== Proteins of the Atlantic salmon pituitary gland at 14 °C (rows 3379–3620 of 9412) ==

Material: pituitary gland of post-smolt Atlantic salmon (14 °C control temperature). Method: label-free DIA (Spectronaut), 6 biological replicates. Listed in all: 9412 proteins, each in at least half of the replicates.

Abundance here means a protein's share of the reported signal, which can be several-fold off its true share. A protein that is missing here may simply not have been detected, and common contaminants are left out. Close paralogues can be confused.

3379. LOC106575709 (Bifunctional purine biosynthesis protein ATIC) | 25 ppm
3380. DERL1 (Derlin) | 25 ppm, found in 5 of 6
3381. LOC106561978 (NEDD8-activating enzyme E1 regulatory subunit) | 25 ppm
3382. LOC106563448 (Spectrin beta chain) | 25 ppm
3383. CNPY4 (Canopy 4) | 25 ppm
3384. snx30 (Sorting nexin-30 isoform X1) | 25 ppm
3385. LOC106562105 (Eukaryotic translation initiation factor 4 gamma 2-like) | 25 ppm
3386. NTF2 (Nuclear transport factor 2) | 25 ppm
3387. LOC106589384 (Pantothenate kinase 3-like isoform X1) | 25 ppm
3388. TCEA1 (Transcription elongation factor) | 25 ppm
3389. LOC106569622 (Ran-binding protein 3-like isoform X1) | 25 ppm
3390. LOC106567773 (Zinc finger MYM-type protein 3-like) | 25 ppm
3391. AP3S1 (AP-3 complex subunit sigma-1) | 25 ppm
3392. LOC106579852 (Long-chain-fatty-acid--CoA ligase) | 25 ppm, found in 5 of 6
3393. LOC106562415 (Epithelial splicing regulatory protein 2-like isoform X1) | 25 ppm, found in 5 of 6
3394. stxbp5l (Syntaxin-binding protein 5-like isoform X1) | 25 ppm, found in 5 of 6
3395. LOC106570631 (Programmed cell death 6-interacting protein-like) | 25 ppm
3396. kpyk (Pyruvate kinase) | 25 ppm
3397. LOC106602360 (Lipopolysaccharide-responsive and beige-like anchor protein) | 25 ppm, found in 5 of 6
3398. LOC106566775 (Aminomethyltransferase) | 25 ppm
3399. dnajc2 (DnaJ homolog subfamily C member 2) | 25 ppm
3400. pgh1 (Prostaglandin G/H synthase 1 isoform X1) | 25 ppm
3401. LOC106562540 (Myelin expression factor 2-like isoform X1) | 25 ppm
3402. LOC106577431 (Short/branched chain specific acyl-CoA dehydrogenase, mitochondrial-like) | 25 ppm
3403. RPB2 (DNA-directed RNA polymerase subunit beta) | 25 ppm
3404. kiaa0196 (WASH complex subunit 5) | 25 ppm
3405. xpo7 (Exportin-7 isoform X1) | 25 ppm
3406. LOC106586070 (Collagen alpha-3(VI) chain-like) | 25 ppm
3407. LOC106569847 (Kynurenine--oxoglutarate transaminase 1-like isoform X1) | 25 ppm
3408. akap12 (A-kinase anchor protein 12 isoform X1) | 25 ppm
3409. mgea5 (Protein O-GlcNAcase) | 25 ppm
3410. LOC106581139 (52 kDa repressor of the inhibitor of the protein kinase-like) | 25 ppm
3411. LOC106603483 (Drebrin-like isoform X1) | 25 ppm
3412. wdr17 (WD repeat-containing protein 17 isoform X1) | 25 ppm, found in 5 of 6
3413. LOC106582605 (Voltage-dependent calcium channel subunit alpha-2/delta-2-like) | 25 ppm
3414. LOC106578264 (3-phosphoinositide-dependent protein kinase 1) | 25 ppm
3415. LOC106582281 (Sorting nexin-4-like isoform X1) | 25 ppm
3416. LOC106595578 (Hsp90 co-chaperone Cdc37) | 25 ppm
3417. LOC106567176 (Citrate synthase) | 25 ppm
3418. cog1 (Conserved oligomeric Golgi complex subunit 1) | 25 ppm
3419. ppp2r5d (Serine/threonine protein phosphatase 2A regulatory subunit) | 25 ppm, found in 3 of 6
3420. prpf6 (Pre-mRNA-processing factor 6) | 25 ppm
3421. mtx2 (Metaxin-2 isoform X1) | 25 ppm
3422. LOC106587585 (39S ribosomal protein L4, mitochondrial-like) | 25 ppm
3423. SORCN (Sorcin) | 25 ppm
3424. LOC106561396 (Cytochrome b-c1 complex subunit Rieske, mitochondrial) | 25 ppm
3425. LOC106590406 (alanine transaminase) | 25 ppm
3426. LOC106604462 (Ecto-NOX disulfide-thiol exchanger 2-like isoform X1) | 25 ppm
3427. LOC106572885 (Ethylmalonyl-CoA decarboxylase-like) | 25 ppm
3428. ptpn5 (protein-tyrosine-phosphatase) | 25 ppm
3429. LOC106579888 (Synapsin-1-like isoform X1) | 25 ppm
3430. LOC106592068 (Vacuolar protein sorting-associated protein 16 homolog) | 25 ppm
3431. LOC106588177 (Sorting nexin-27-like isoform X1) | 25 ppm
3432. LOC106562948 (Torsin) | 25 ppm
3433. LOC106588592 (Cleavage and polyadenylation specificity factor subunit 1-like) | 25 ppm
3434. smarca4 (Transcription activator BRG1 isoform X1) | 25 ppm, found in 5 of 6
3435. LOC106592882 (cAMP-regulated phosphoprotein 19-like isoform X1) | 25 ppm
3436. DRG1 (Developmentally-regulated GTP-binding protein 1) | 25 ppm
3437. LOC106602690 (Plasma protease C1 inhibitor-like) | 25 ppm
3438. LOC106581839 (Mannose-1-phosphate guanyltransferase alpha-A-like isoform X1) | 25 ppm, found in 5 of 6
3439. TYPX (Nucleoredoxin) | 25 ppm
3440. LOC106563660 (Alpha-1,4 glucan phosphorylase) | 25 ppm, found in 5 of 6
3441. LOC106602056 (mannosyl-glycoprotein endo-beta-N-acetylglucosaminidase) | 25 ppm
3442. LOC106576572 (Voltage-dependent calcium channel subunit alpha-2/delta-1-like) | 25 ppm
3443. LOC106600890 (Cathepsin D) | 25 ppm
3444. LOC106573224 (Liprin-beta-2-like isoform X1) | 25 ppm
3445. nptn (Neuroplastin isoform X1) | 25 ppm
3446. TMM33 (Transmembrane protein 33) | 25 ppm
3447. LOC106611620 (Nucleophosmin) | 25 ppm
3448. hdhd3 (Haloacid dehalogenase-like hydrolase domain-containing protein 3) | 25 ppm
3449. LOC106562352 (Lysine-specific histone demethylase) | 25 ppm
3450. COPZ1 (Coatomer subunit zeta) | 25 ppm
3451. LOC106569519 (Endophilin-A2-like isoform X1) | 25 ppm
3452. UPP1 (Uridine phosphorylase) | 25 ppm
3453. LOC106596897 (collagen alpha-1(XI) chain-like) | 25 ppm
3454. LOC106561669 (Vesicle transport protein GOT1B-like) | 25 ppm
3455. LOC106585492 (RNA-binding protein Musashi homolog 1 isoform X1) | 25 ppm, found in 5 of 6
3456. LOC106606672 (Aminoacyl tRNA synthase complex-interacting multifunctional protein 2-like) | 25 ppm
3457. stambp (STAM-binding protein) | 25 ppm
3458. LOC106573324 (Guanine nucleotide-binding protein G(I) subunit alpha-1-like) | 25 ppm
3459. LOC106571901 (Nuclear pore membrane glycoprotein 210-like) | 24 ppm
3460. LOC106592473 (Serine/threonine-protein kinase DCLK2-like) | 24 ppm, found in 5 of 6
3461. TM9S2 (Transmembrane 9 superfamily member) | 24 ppm
3462. LOC106608275 (Zinc finger CCCH domain-containing protein 14) | 24 ppm
3463. LOC106585263 (Proactivator polypeptide-like) | 24 ppm, found in 5 of 6
3464. LOC106564335 (4-hydroxy-2-oxoglutarate aldolase, mitochondrial-like) | 24 ppm, found in 4 of 6
3465. LOC106568828 (WD repeat-containing protein 37-like isoform X1) | 24 ppm
3466. LOC106606082 (Retinoic acid receptor RXR) | 24 ppm
3467. LOC106567877 (Phospholipase) | 24 ppm
3468. LOC106579284 (Uncharacterized protein LOC106579284 isoform X1) | 24 ppm, found in 5 of 6
3469. LOC106608956 (Sentrin-specific protease 3-like) | 24 ppm, found in 5 of 6
3470. hnrll (Heterogeneous nuclear ribonucleoprotein L-like isoform X1) | 24 ppm
3471. PNPO (pyridoxal 5'-phosphate synthase) | 24 ppm
3472. LOC106560824 (Enhancer of mRNA-decapping protein 4) | 24 ppm
3473. LOC101448046 (Serine protease-like protein) | 24 ppm
3474. calua (Calumenin-A) | 24 ppm
3475. LOC106596057 (NADH dehydrogenase [ubiquinone] 1 beta subcomplex subunit 8, mitochondrial) | 24 ppm
3476. LOC106569416 (dynamin GTPase) | 24 ppm, found in 5 of 6
3477. LOC106578653 (Striatin-like) | 24 ppm
3478. LOC106586794 (RNA helicase) | 24 ppm
3479. LOC106608231 (polynucleotide adenylyltransferase) | 24 ppm
3480. LOC106580096 (Small G protein signaling modulator 1-like isoform X1) | 24 ppm, found in 5 of 6
3481. ATG5 (Autophagy protein 5) | 24 ppm
3482. LOC106578675 (SWI/SNF-related matrix-associated actin-dependent regulator of chromatin subfamily D member 3 isoform X1) | 24 ppm
3483. mfn2 (Mitofusin-2) | 24 ppm, found in 5 of 6
3484. LOC106610670 (Protein quaking-A-like isoform X1) | 24 ppm
3485. LOC106605136 (Ras-related GTP-binding protein) | 24 ppm
3486. LOC106572108 (Dolichol-phosphate mannosyltransferase subunit 1) | 24 ppm
3487. LOC106561548 (Cortactin-binding protein 2-like isoform X1) | 24 ppm
3488. afmid (Kynurenine formamidase) | 24 ppm
3489. bre (BRISC and BRCA1-A complex member 2) | 24 ppm
3490. LOC106566059 (Glutathione peroxidase) | 24 ppm
3491. LOC106583188 (ubiquitinyl hydrolase 1) | 24 ppm
3492. LOC106582296 (GDP-fucose protein O-fucosyltransferase 2) | 24 ppm
3493. LOC106575191 (Ras-related protein ralB-B-like isoform X1) | 24 ppm
3494. LOC106608433 (Fibrinogen alpha chain-like) | 24 ppm
3495. PGRC1 (Membrane-associated progesterone receptor component 1) | 24 ppm
3496. TCPG (T-complex protein 1 subunit gamma) | 24 ppm
3497. LOC106605301 (Uncharacterized protein LOC106605301) | 24 ppm
3498. LOC106610960 (Kinesin light chain) | 24 ppm
3499. LOC106611936 (C-terminal-binding protein 1-like isoform X1) | 24 ppm
3500. LOC106605063 (Microtubule-actin cross-linking factor 1, isoforms 1/2/3/5-like isoform X1) | 24 ppm, found in 5 of 6
3501. LOC106584732 (Disintegrin and metalloproteinase domain-containing protein 10-like isoform X1) | 24 ppm
3502. LOC106565422 (Guanine nucleotide exchange factor MSS4-like) | 24 ppm
3503. ube2k (E2 ubiquitin-conjugating enzyme) | 24 ppm
3504. LOC106567676 (Nuclear pore complex protein Nup88-like) | 24 ppm
3505. LOC106612658 (Phosphatidylinositol transfer protein alpha isoform-like) | 24 ppm
3506. LOC106599064 (choline-phosphate cytidylyltransferase) | 24 ppm
3507. vps11 (Vacuolar protein sorting-associated protein 11 homolog) | 24 ppm
3508. PEF1 (Peflin) | 24 ppm
3509. htatsf1 (HIV Tat-specific factor 1) | 24 ppm
3510. CPSF2 (Cleavage and polyadenylation specificity factor subunit 2) | 24 ppm
3511. VAPA (VAMP (Vesicle-associated membrane protein)-associated protein A isoform X2) | 24 ppm
3512. draxin-B (Draxin-B) | 24 ppm, found in 5 of 6
3513. LOC106564395 (Uncharacterized protein isoform X1) | 24 ppm
3514. PPOX (Protoporphyrinogen oxidase) | 24 ppm
3515. LOC106611554 (Follistatin-related protein 5-like isoform X1) | 24 ppm, found in 5 of 6
3516. LOC106568190 (Small G protein signaling modulator 1-like isoform X1) | 24 ppm
3517. LOC106567533 (Protein transport protein Sec24A-like) | 24 ppm
3518. impa2 (Inositol-1-monophosphatase) | 24 ppm
3519. LOC106590745 (Mitochondrial glutamate carrier 1-like) | 24 ppm
3520. LOC106603975 (Beta-glucuronidase-like) | 24 ppm
3521. NDUA9 (NADH dehydrogenase 1 alpha subcomplex subunit 9, mitochondrial) | 24 ppm
3522. LOC106599711 (Desmoglein-2-like) | 24 ppm
3523. LOC106599798 (Microtubule-associated protein RP/EB family member 2-like isoform X1) | 24 ppm
3524. sil1 (Nucleotide exchange factor SIL1) | 24 ppm
3525. LOC106604772 (protein-serine/threonine phosphatase) | 24 ppm
3526. LOC106569753 (Far upstream element-binding protein 1-like isoform X1) | 24 ppm
3527. LOC106577213 (Testican-2-like isoform X1) | 24 ppm, found in 5 of 6
3528. nfasc (Neurofascin isoform X1) | 24 ppm, found in 5 of 6
3529. LOC106583902 (Calcium-transporting ATPase) | 24 ppm, found in 5 of 6
3530. cpne3 (Copine-3 isoform X1) | 24 ppm
3531. RGP1 (Ran GTPase-activating protein 1) | 24 ppm
3532. ggt7 (Glutathione hydrolase) | 24 ppm
3533. LOC106566032 (60S acidic ribosomal protein P2) | 24 ppm
3534. LOC106581836 (ubiquitinyl hydrolase 1) | 24 ppm, found in 5 of 6
3535. LOC106602973 (GTP cyclohydrolase 1) | 24 ppm, found in 5 of 6
3536. LOC106609143 (Ragulator complex protein LAMTOR4) | 24 ppm
3537. LOC106603370 (Unconventional myosin-Ic-like isoform X1) | 24 ppm
3538. EXOC5 (Exocyst complex component 5) | 24 ppm
3539. LOC106590001 (Dihydrolipoyllysine-residue succinyltransferase component of 2-oxoglutarate dehydrogenase complex, mitochondrial) | 24 ppm
3540. LOC106602758 (Leucine-rich repeat transmembrane neuronal protein 1-like) | 24 ppm, found in 4 of 6
3541. LOC106566415 (Copine-5-like) | 24 ppm, found in 4 of 6
3542. ISCU (Iron-sulfur cluster assembly enzyme ISCU, mitochondrial) | 24 ppm
3543. LOC106566917 (Protein kinase C and casein kinase substrate in neurons protein 1-like isoform X1) | 24 ppm
3544. LOC106572173 (Serine/threonine-protein kinase 38-like isoform X1) | 24 ppm
3545. LOC106590040 (Kinesin-like protein) | 24 ppm
3546. LOC106569886 (Chromatin target of PRMT1 protein-like) | 24 ppm
3547. PRVU (Parvalbumin) | 24 ppm, found in 5 of 6
3548. pla2g6 (phospholipase A2) | 24 ppm
3549. LOC106572119 (Syntenin-1-like) | 24 ppm
3550. lsm12 (Lsm12 homolog) | 24 ppm
3551. N6MT2 (EEF1A lysine methyltransferase 1) | 24 ppm
3552. LOC106572479 (Tyrosine-protein phosphatase non-receptor type) | 24 ppm
3553. zcchc8 (Zinc finger CCHC domain-containing protein 8) | 24 ppm
3554. LOC106570406 (Cilia- and flagella-associated protein 20 isoform X1) | 24 ppm
3555. LOC106578897 (Lethal(2) giant larvae protein homolog 2-like) | 24 ppm
3556. catip (Ciliogenesis-associated TTC17-interacting protein) | 24 ppm, found in 5 of 6
3557. LOC106579550 (ER membrane protein complex subunit 9-like isoform X1) | 24 ppm, found in 5 of 6
3558. LOC106584135 (Nucleoprotein TPR) | 24 ppm
3559. zadh2 (Zinc-binding alcohol dehydrogenase domain-containing protein 2) | 24 ppm
3560. LOC106561138 (CAP-Gly domain-containing linker protein 1-like) | 24 ppm
3561. LOC106598656 (Coagulation factor XIII B chain-like isoform X1) | 24 ppm
3562. SPF30 (Survival of motor neuron-related-splicing factor 30) | 24 ppm
3563. LOC106581949 (ubiquitinyl hydrolase 1) | 24 ppm
3564. HBAD (Hemoglobin subunit alpha-D) | 24 ppm, found in 5 of 6
3565. LOC106588336 (Vacuolar protein sorting-associated protein 45-like) | 24 ppm
3566. LOC106606759 (Pyridoxal-dependent decarboxylase domain-containing protein 1-like) | 24 ppm
3567. sh3gl1 (Endophilin-A2 isoform X1) | 24 ppm
3568. chid1 (Chitinase domain containing 1-like) | 24 ppm
3569. LOC106609365 (Serine/threonine-protein phosphatase 6 regulatory subunit 2-like isoform X1) | 24 ppm
3570. LOC106572676 (ADP-ribosylation factor) | 24 ppm, found in 5 of 6
3571. LOC106600565 (Calcium-binding mitochondrial carrier protein SCaMC-1-like) | 24 ppm
3572. LOC106593628 (Fibronectin-like) | 24 ppm
3573. LOC106588782 (Arsenite methyltransferase) | 24 ppm
3574. C1QT5 (Complement C1q tumor necrosis factor-related protein 5) | 24 ppm
3575. LOC106612798 (Adenine phosphoribosyltransferase-like isoform X1) | 24 ppm, found in 5 of 6
3576. LOC106573875 (Dipeptidyl peptidase 9-like isoform X1) | 23 ppm
3577. LOC106590191 (Serine/threonine-protein kinase PRP4 homolog) | 23 ppm
3578. slc25a15 (Mitochondrial ornithine transporter 1) | 23 ppm, found in 5 of 6
3579. LOC106612109 (Muscleblind-like protein 3 isoform X1) | 23 ppm
3580. LOC106574282 (CCR4-NOT transcription complex subunit 9) | 23 ppm
3581. LOC106601425 (Ras-related protein Rab-37-like isoform X1) | 23 ppm, found in 5 of 6
3582. LOC106590300 (ATP-dependent zinc metalloprotease YME1L1-like isoform X1) | 23 ppm, found in 5 of 6
3583. LOC106605344 (Uncharacterized protein LOC106605344 isoform X1) | 23 ppm
3584. LOC106578992 (procollagen-proline 4-dioxygenase) | 23 ppm
3585. LOC106564661 (Trinucleotide repeat-containing gene 6C protein-like isoform X1) | 23 ppm
3586. LOC106575215 (glutaminase) | 23 ppm
3587. LOC106578267 (E3 ubiquitin protein ligase) | 23 ppm
3588. hectd3 (E3 ubiquitin-protein ligase HECTD3 isoform X1) | 23 ppm
3589. ppl (Periplakin) | 23 ppm
3590. LOC106611523 (Chloride intracellular channel protein) | 23 ppm
3591. LOC106603930 (Rabankyrin-5-like isoform X1) | 23 ppm
3592. exosc3 (Ribosomal RNA-processing protein 40) | 23 ppm
3593. LOC106595380 (Villin-1-like) | 23 ppm, found in 5 of 6
3594. LOC106564539 (Serine hydrolase-like protein) | 23 ppm
3595. LOC106565191 (Glutaredoxin-1) | 23 ppm
3596. LOC106566108 (RNA helicase) | 23 ppm
3597. COMD2 (COMM domain-containing protein 2) | 23 ppm
3598. LOC106578389 (Contactin-associated protein-like 2 isoform X1) | 23 ppm, found in 5 of 6
3599. LOC106568078 (Unconventional myosin-XVIIIa-like) | 23 ppm
3600. LOC106585045 (Uncharacterized protein) | 23 ppm
3601. LOC106560658 (protein kinase C) | 23 ppm
3602. vps41 (Vacuolar protein sorting-associated protein 41 homolog) | 23 ppm
3603. six3 (Homeobox protein SIX3) | 23 ppm
3604. ext2 (Exostosin-2 isoform X1) | 23 ppm
3605. LOC106613829 (Vesicle-trafficking protein SEC22b-B isoform X1) | 23 ppm
3606. LOC106568354 (Thrombospondin-4-B-like) | 23 ppm
3607. LOC106611219 (Endoplasmic reticulum lectin) | 23 ppm
3608. LOC106592115 (Epsin-3-like isoform X1) | 23 ppm
3609. LOC106579947 (Translational activator GCN1-like) | 23 ppm, found in 5 of 6
3610. LOC106604249 (Caltractin-like) | 23 ppm, found in 5 of 6
3611. LOC106576024 (Regulator of nonsense transcripts 2-like isoform X1) | 23 ppm
3612. ARP3 (Actin-related protein 3) | 23 ppm
3613. LOC106611562 (NADH dehydrogenase [ubiquinone] 1 alpha subcomplex subunit 1) | 23 ppm
3614. THOC4 (THO complex subunit 4) | 23 ppm
3615. LOC106564746 (Aminopeptidase) | 23 ppm
3616. LOC106605518 (Phosphatidylinositide phosphatase SAC1-A-like) | 23 ppm
3617. AMPL (Cytosol aminopeptidase) | 23 ppm
3618. cfhr5 (complement factor H-related protein 5) | 23 ppm
3619. LOC106574279 (Double-stranded RNA-specific editase 1-like isoform X1) | 23 ppm
3620. LOC106598932 (Gelsolin-like) | 23 ppm